# Toxoplasma gondii TGGT1_290270 – SPRY domain-containing protein [transcript=TGGT1_290270-t26_1]

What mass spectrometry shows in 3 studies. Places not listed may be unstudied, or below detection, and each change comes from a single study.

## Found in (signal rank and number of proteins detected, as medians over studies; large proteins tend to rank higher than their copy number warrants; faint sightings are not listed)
  tachyzoites — no. 2000 of 4800 (2 studies, 2000 to 2100)
  cultured cells — no. 1700 of 2600 (1 study)

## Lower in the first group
  iron depletion (deferoxamine) vs control, in Toxoplasma gondii GT1 tachyzoites purified from infected human foreskin fibroblast cultures: 1.6-fold (n=3)